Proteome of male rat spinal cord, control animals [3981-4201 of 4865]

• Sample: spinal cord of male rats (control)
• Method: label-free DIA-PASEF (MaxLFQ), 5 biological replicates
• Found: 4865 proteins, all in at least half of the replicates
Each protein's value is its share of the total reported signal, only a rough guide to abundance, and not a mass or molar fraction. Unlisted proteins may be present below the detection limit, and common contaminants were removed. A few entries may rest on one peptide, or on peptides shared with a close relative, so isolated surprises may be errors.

3981. Frs3 – Fibroblast growth factor receptor substrate 3 | 9.3 ppm
3982. Sft2d2 – Vesicle transport protein SFT2B | 9.3 ppm
3983. Baiap2l1 – BAR/IMD domain-containing adapter protein 2-like 1 | 9.3 ppm
3984. Abcc3 – ATP-binding cassette sub-family C member 3 | 9.3 ppm
3985. Traf3ip1 – TRAF3-interacting protein 1 | 9.3 ppm, found in 3 of 5
3986. Lrfn4 – Leucine-rich repeat and fibronectin type-III domain-containing protein 4 | 9.3 ppm
3987. Prelp – Prolargin | 9.3 ppm
3988. Slc45a1 – Proton-associated sugar transporter A | 9.3 ppm
3989. Zdhhc2 – Palmitoyltransferase ZDHHC2 | 9.2 ppm
3990. Ogfod3 – 2-oxoglutarate and iron-dependent oxygenase domain-containing protein 3 | 9.2 ppm
3991. Nos3 – Nitric oxide synthase 3 | 9.2 ppm
3992. Tsga10 – Testis-specific gene 10 protein | 9.2 ppm
3993. Cd1d – Antigen-presenting glycoprotein CD1d | 9.2 ppm
3994. Akap13 – A-kinase anchor protein 13 | 9.2 ppm
3995. Plpp7 – Inactive phospholipid phosphatase 7 | 9.2 ppm
3996. Csf1r – Macrophage colony-stimulating factor 1 receptor | 9.2 ppm
3997. Pomk – Protein O-mannose kinase | 9.2 ppm
3998. Mtmr12 – Myotubularin-related protein 12 | 9.2 ppm
3999. Pianp – PILR alpha-associated neural protein | 9.2 ppm
4000. Trhde – Thyrotropin-releasing hormone-degrading ectoenzyme | 9.2 ppm
4001. RT1-Db1 – Rano class II histocompatibility antigen, D-1 beta chain | 9.1 ppm
4002. Lrrc14 – Leucine-rich repeat-containing protein 14 | 9.1 ppm
4003. Mtus1 – Microtubule-associated tumor suppressor 1 homolog | 9.1 ppm
4004. Prmt7 – Protein arginine N-methyltransferase 7 | 9.1 ppm
4005. Tmem175 – Endosomal/lysosomal proton channel TMEM175 | 9.1 ppm
4006. Erbb3 – Receptor tyrosine-protein kinase erbB-3 | 9.1 ppm
4007. Mettl18 – Histidine protein methyltransferase 1 homolog | 9.1 ppm
4008. Dxo – Decapping and exoribonuclease protein | 9.1 ppm
4009. Mef2a/Mef2c/Mef2d – Myocyte-specific enhancer factor 2A | 9.1 ppm
4010. Htr1a – 5-hydroxytryptamine receptor 1A | 9.1 ppm
4011. Abcb11 – Bile salt export pump | 9 ppm
4012. Phax – Phosphorylated adapter RNA export protein | 9 ppm
4013. Htr1b – 5-hydroxytryptamine receptor 1B | 9 ppm
4014. Pex2 – Peroxisome biogenesis factor 2 | 9 ppm
4015. Ercc3 – General transcription and DNA repair factor IIH helicase/translocase subunit XPB | 9 ppm
4016. Rgs12 – Regulator of G-protein signaling 12 | 9 ppm
4017. Yipf1 – Protein YIPF1 | 9 ppm
4018. Rpap2 – RNA polymerase II subunit B1 CTD phosphatase Rpap2 | 9 ppm
4019. Th – Tyrosine 3-monooxygenase | 9 ppm
4020. Bloc1s1 – Biogenesis of lysosome-related organelles complex 1 subunit 1 | 9 ppm
4021. Ppm1j – Protein phosphatase 1J | 8.9 ppm
4022. Camkmt – Calmodulin-lysine N-methyltransferase | 8.9 ppm
4023. Raver1 – Ribonucleoprotein PTB-binding 1 | 8.9 ppm
4024. Rsrc1 – Serine/Arginine-related protein 53 | 8.9 ppm
4025. Ppp1r3e – Protein phosphatase 1 regulatory subunit 3E | 8.9 ppm
4026. Ring1 – E3 ubiquitin-protein ligase RING1 | 8.8 ppm
4027. Mrc2 – C-type mannose receptor 2 | 8.8 ppm
4028. Chchd4 – Mitochondrial intermembrane space import and assembly protein 40 | 8.8 ppm
4029. Atp7b – Copper-transporting ATPase 2 | 8.8 ppm, found in 4 of 5
4030. Znf622 – Cytoplasmic 60S subunit biogenesis factor ZNF622 | 8.8 ppm
4031. Rcbtb2 – RCC1 and BTB domain-containing protein 2 | 8.8 ppm
4032. Amn1 – Protein AMN1 homolog | 8.8 ppm
4033. Sdhaf1 – Succinate dehydrogenase assembly factor 1, mitochondrial | 8.8 ppm
4034. Cdh23 – Cadherin-23 | 8.8 ppm
4035. Ptprr – Receptor-type tyrosine-protein phosphatase R | 8.8 ppm
4036. Eif2d – Eukaryotic translation initiation factor 2D | 8.7 ppm
4037. Lamtor3 – Ragulator complex protein LAMTOR3 | 8.7 ppm
4038. Limk2 – LIM domain kinase 2 | 8.7 ppm
4039. Igg-2a – Ig gamma-2A chain C region | 8.7 ppm
4040. Fbxw5 – F-box/WD repeat-containing protein 5 | 8.7 ppm
4041. Sbno1 – Protein strawberry notch homolog 1 | 8.7 ppm
4042. Mctp1 – Multiple C2 and transmembrane domain-containing protein 1 | 8.7 ppm
4043. Eri1 – 3'-5' exoribonuclease 1 | 8.7 ppm, found in 4 of 5
4044. Slc49a4 – Solute carrier family 49 member 4 | 8.7 ppm
4045. Ctbs – Di-N-acetylchitobiase | 8.6 ppm
4046. Cacng7 – Voltage-dependent calcium channel gamma-7 subunit | 8.6 ppm
4047. Sidt2 – SID1 transmembrane family member 2 | 8.6 ppm
4048. Kcnn1/Kcnn2/Kcnn3 – Small conductance calcium-activated potassium channel protein 1 | 8.6 ppm
4049. Idnk – Probable gluconokinase | 8.6 ppm
4050. Ikbkb – Inhibitor of nuclear factor kappa-B kinase subunit beta | 8.6 ppm
4051. Syt4 – Synaptotagmin-4 | 8.6 ppm
4052. Psmd10 – 26S proteasome non-ATPase regulatory subunit 10 | 8.6 ppm
4053. Pnoc – Prepronociceptin | 8.6 ppm
4054. Bcl10 – B-cell lymphoma/leukemia 10 | 8.6 ppm, found in 4 of 5
4055. Arfrp1 – ADP-ribosylation factor-related protein 1 | 8.6 ppm
4056. Laptm4a – Lysosomal-associated transmembrane protein 4A | 8.5 ppm
4057. Nrbf2 – Nuclear receptor-binding factor 2 | 8.5 ppm
4058. Arhgap20 – Rho GTPase-activating protein 20 | 8.5 ppm
4059. Flcn – Folliculin | 8.5 ppm
4060. Slc38a10 – Solute carrier family 38 member 10 | 8.5 ppm
4061. Plg – Plasminogen | 8.5 ppm
4062. Il1rn – Interleukin-1 receptor antagonist protein | 8.5 ppm
4063. Speg – Striated muscle-specific serine/threonine-protein kinase | 8.5 ppm
4064. Scaf1 – Splicing factor, arginine/serine-rich 19 | 8.5 ppm
4065. Bop1 – Ribosome biogenesis protein BOP1 | 8.5 ppm
4066. Adra1a – Alpha-1A adrenergic receptor | 8.5 ppm
4067. Slc31a1 – High affinity copper uptake protein 1 | 8.5 ppm
4068. Calhm5 – Calcium homeostasis modulator protein 5 | 8.5 ppm
4069. Klc3/Klc4 – Kinesin light chain 3 | 8.5 ppm, found in 3 of 5
4070. Ccndbp1 – Cyclin-D1-binding protein 1 | 8.4 ppm
4071. Pias2 – E3 SUMO-protein ligase PIAS2 | 8.4 ppm
4072. Arhgef28 – Rho guanine nucleotide exchange factor 28 | 8.4 ppm
4073. Arid4b – AT-rich interactive domain-containing protein 4B | 8.4 ppm, found in 4 of 5
4074. Arf2 – ADP-ribosylation factor 2 | 8.4 ppm
4075. Jund – Transcription factor JunD | 8.4 ppm
4076. Aebp1 – Adipocyte enhancer-binding protein 1 | 8.4 ppm
4077. Plod1 – Procollagen-lysine,2-oxoglutarate 5-dioxygenase 1 | 8.4 ppm
4078. Alox15 – Polyunsaturated fatty acid lipoxygenase ALOX15 | 8.4 ppm
4079. Mkln1 – Muskelin | 8.4 ppm
4080. Pde3a – cGMP-inhibited 3',5'-cyclic phosphodiesterase 3A | 8.4 ppm
4081. Ptov1 – Prostate tumor-overexpressed gene 1 protein homolog | 8.4 ppm
4082. Rabepk – Rab9 effector protein with kelch motifs | 8.3 ppm
4083. Trpm2 – Transient receptor potential cation channel subfamily M member 2 | 8.3 ppm
4084. Slc38a7 – Sodium-coupled neutral amino acid transporter 7 | 8.3 ppm
4085. Tmbim6 – Bax inhibitor 1 | 8.3 ppm
4086. Slc5a6 – Sodium-dependent multivitamin transporter | 8.3 ppm
4087. Htra1 – Serine protease HTRA1 | 8.3 ppm
4088. Rnf2 – E3 ubiquitin-protein ligase RING2 | 8.3 ppm
4089. Plek – Pleckstrin | 8.3 ppm
4090. Tmem176b – Transmembrane protein 176B | 8.3 ppm
4091. Nalcn – Sodium leak channel NALCN | 8.3 ppm
4092. Mmtag2 – Multiple myeloma tumor-associated protein 2 homolog | 8.3 ppm
4093. Casp1 – Caspase-1 | 8.3 ppm
4094. Lyrm7 – Complex III assembly factor LYRM7 | 8.3 ppm
4095. Tril – TLR4 interactor with leucine rich repeats | 8.2 ppm, found in 4 of 5
4096. Cdc123 – Translation initiation factor eIF2 assembly protein | 8.2 ppm
4097. Dnajc14 – DnaJ homolog subfamily C member 14 | 8.2 ppm
4098. Zhx3 – Zinc fingers and homeoboxes protein 3 | 8.2 ppm
4099. Flrt2 – Leucine-rich repeat transmembrane protein FLRT2 | 8.2 ppm
4100. Abhd5 – 1-acylglycerol-3-phosphate O-acyltransferase ABHD5 | 8.2 ppm
4101. Mtmr3 – Phosphatidylinositol-3,5-bisphosphate 3-phosphatase MTMR3 | 8.2 ppm
4102. Nfatc2ip – NFATC2-interacting protein | 8.2 ppm
4103. Rgs8 – Regulator of G-protein signaling 8 | 8.2 ppm, found in 3 of 5
4104. Rfc2 – Replication factor C subunit 2 | 8.2 ppm
4105. Crebbp – Histone lysine acetyltransferase CREBBP | 8.2 ppm
4106. Uxs1 – UDP-glucuronic acid decarboxylase 1 | 8.2 ppm
4107. P2rx3 – P2X purinoceptor 3 | 8.2 ppm
4108. Lrrtm3 – Leucine-rich repeat transmembrane neuronal protein 3 | 8.2 ppm
4109. Minar1 – Major intrinsically disordered Notch2-binding receptor 1 | 8.2 ppm
4110. Cyp2j3 – Cytochrome P450 2J3 | 8.2 ppm
4111. Lyz1 – Lysozyme C-1 | 8.2 ppm
4112. Map1 – T-kininogen 1 | 8.2 ppm
4113. Kcnn3 – Small conductance calcium-activated potassium channel protein 3 | 8.1 ppm
4114. Esf1 – ESF1 homolog | 8.1 ppm
4115. Wdr55 – WD repeat-containing protein 55 | 8.1 ppm, found in 4 of 5
4116. Cluap1 – Clusterin-associated protein 1 | 8.1 ppm
4117. F2 – Prothrombin | 8.1 ppm, found in 4 of 5
4118. Nat1 – Arylamine N-acetyltransferase 1 | 8.1 ppm
4119. Abca17/Abca3 – ATP-binding cassette sub-family A member 17 | 8 ppm
4120. Fads3 – Fatty acid desaturase 3 | 8 ppm
4121. Scarb1 – Scavenger receptor class B member 1 | 8 ppm
4122. Bin3 – Bridging integrator 3 | 8 ppm
4123. B3galnt1 – UDP-GalNAc:beta-1,3-N-acetylgalactosaminyltransferase 1 | 8 ppm
4124. Dbndd1 – Dysbindin domain-containing protein 1 | 8 ppm
4125. Plpp6 – Polyisoprenoid diphosphate/phosphate phosphohydrolase PLPP6 | 8 ppm
4126. Myd88 – Myeloid differentiation primary response protein MyD88 | 8 ppm
4127. Wdr35 – WD repeat-containing protein 35 | 8 ppm
4128. Fas – Tumor necrosis factor receptor superfamily member 6 | 8 ppm
4129. Slc15a4 – Solute carrier family 15 member 4 | 8 ppm
4130. Pla2g4a – Cytosolic phospholipase A2 | 8 ppm
4131. Icmt – Protein-S-isoprenylcysteine O-methyltransferase | 7.9 ppm
4132. Ift56 – Intraflagellar transport protein 56 | 7.9 ppm
4133. RT1-Bb – Rano class II histocompatibility antigen, B-1 beta chain | 7.9 ppm
4134. Pdp2 – [Pyruvate dehydrogenase [acetyl-transferring]]-phosphatase 2, mitochondrial | 7.9 ppm
4135. Trmt1l – tRNA (guanine(27)-N(2))-dimethyltransferase | 7.9 ppm
4136. Casr – Extracellular calcium-sensing receptor | 7.9 ppm, found in 4 of 5
4137. Med22 – Mediator of RNA polymerase II transcription subunit 22 | 7.9 ppm
4138. Lrrtm1 – Leucine-rich repeat transmembrane neuronal protein 1 | 7.9 ppm
4139. Kcnh2 – Voltage-gated inwardly rectifying potassium channel KCNH2 | 7.9 ppm
4140. Aox3/Aox4/Xdh – Aldehyde oxidase 3 | 7.9 ppm
4141. Ccdc32 – Coiled-coil domain-containing protein 32 | 7.8 ppm
4142. Fbxo11 – F-box only protein 11 | 7.8 ppm
4143. Gtpbp3 – 5-taurinomethyluridine-[tRNA] synthase subunit GTPB3, mitochondrial | 7.8 ppm
4144. Agmo – Alkylglycerol monooxygenase | 7.8 ppm
4145. Sdhaf2 – Succinate dehydrogenase assembly factor 2, mitochondrial | 7.8 ppm
4146. Mtfmt – Methionyl-tRNA formyltransferase, mitochondrial | 7.8 ppm
4147. Grk4/Grk5/Grk6 – G protein-coupled receptor kinase 4 | 7.8 ppm
4148. Trafd1 – TRAF-type zinc finger domain-containing protein 1 | 7.8 ppm
4149. ifitm3 – Interferon-induced transmembrane protein 3 | 7.8 ppm
4150. Ankle2 – Ankyrin repeat and LEM domain-containing protein 2 | 7.8 ppm
4151. Stk16 – Serine/threonine-protein kinase 16 | 7.8 ppm
4152. Ddx52 – Probable ATP-dependent RNA helicase DDX52 | 7.8 ppm
4153. Klhdc10 – Kelch domain-containing protein 10 | 7.8 ppm
4154. Rnf157 – E3 ubiquitin ligase Rnf157 | 7.7 ppm
4155. Pdgfra – Platelet-derived growth factor receptor alpha | 7.7 ppm
4156. Eral1 – GTPase Era, mitochondrial | 7.7 ppm
4157. Dixdc1 – Dixin | 7.7 ppm
4158. Zftraf1 – Zinc finger TRAF-type-containing protein 1 | 7.7 ppm
4159. Cdk10 – Cyclin-dependent kinase 10 | 7.6 ppm, found in 3 of 5
4160. Mdk – Midkine | 7.6 ppm
4161. Ndst1 – Bifunctional heparan sulfate N-deacetylase/N-sulfotransferase 1 | 7.6 ppm
4162. Pdcd2 – Programmed cell death protein 2 | 7.6 ppm
4163. Pold1 – DNA polymerase delta catalytic subunit | 7.6 ppm
4164. Gtf2a2 – Transcription initiation factor IIA subunit 2 | 7.6 ppm
4165. Pole3 – DNA polymerase epsilon subunit 3 | 7.6 ppm
4166. Cyb561d2 – Transmembrane reductase CYB561D2 | 7.6 ppm
4167. Slc6a15 – Sodium-dependent neutral amino acid transporter B(0)AT2 | 7.5 ppm
4168. Pfkfb3 – 6-phosphofructo-2-kinase/fructose-2,6-bisphosphatase 3 | 7.5 ppm
4169. Acvr2a/Acvr2b – Activin receptor type-2A | 7.5 ppm
4170. Hrg – Histidine-rich glycoprotein | 7.5 ppm
4171. Cacna1i – Voltage-dependent T-type calcium channel subunit alpha-1I | 7.5 ppm
4172. Cpsf4 – Cleavage and polyadenylation specificity factor subunit 4 | 7.5 ppm
4173. Atg14 – Beclin 1-associated autophagy-related key regulator | 7.4 ppm
4174. Adamts4 – A disintegrin and metalloproteinase with thrombospondin motifs 4 | 7.4 ppm
4175. Gpnmb – Transmembrane glycoprotein NMB | 7.4 ppm, found in 4 of 5
4176. Tor3a – Torsin-3A | 7.4 ppm
4177. Trim13 – E3 ubiquitin-protein ligase TRIM13 | 7.4 ppm
4178. Mtm1 – Myotubularin | 7.4 ppm
4179. Brinp2 – BMP/retinoic acid-inducible neural-specific protein 2 | 7.4 ppm
4180. St7 – Suppressor of tumorigenicity 7 protein | 7.4 ppm
4181. Tbc1d14 – TBC1 domain family member 14 | 7.4 ppm, found in 4 of 5
4182. Kdelr1/Kdelr2 – ER lumen protein-retaining receptor 1 | 7.4 ppm
4183. Gpr108 – Protein GPR108 | 7.3 ppm
4184. Polr2m – DNA-directed RNA polymerase II subunit GRINL1A | 7.3 ppm
4185. Kcnh1/Kcnh5 – Voltage-gated delayed rectifier potassium channel KCNH1 | 7.3 ppm
4186. Dnmbp – Dynamin-binding protein | 7.3 ppm, found in 4 of 5
4187. Ugt1a6 – UDP-glucuronosyltransferase 1A6 | 7.3 ppm
4188. Bet1l – BET1-like protein | 7.3 ppm
4189. Ugdh – UDP-glucose 6-dehydrogenase | 7.3 ppm
4190. Suco – SUN domain-containing ossification factor | 7.2 ppm
4191. Med24 – Mediator of RNA polymerase II transcription subunit 24 | 7.2 ppm
4192. Clmp – CXADR-like membrane protein | 7.2 ppm
4193. Epha5 – Ephrin type-A receptor 5 | 7.2 ppm
4194. Podxl – Podocalyxin | 7.2 ppm
4195. Pus1 – Pseudouridylate synthase 1 homolog | 7.2 ppm
4196. Bgn – Biglycan | 7.1 ppm
4197. P3h1 – Prolyl 3-hydroxylase 1 | 7.1 ppm
4198. Slc17a5 – Sialin | 7.1 ppm
4199. Mphosph8 – M-phase phosphoprotein 8 | 7.1 ppm
4200. Coq10b – Coenzyme Q-binding protein COQ10 homolog B, mitochondrial | 7.1 ppm
4201. Kctd5 – BTB/POZ domain-containing protein KCTD5 | 7.1 ppm, found in 4 of 5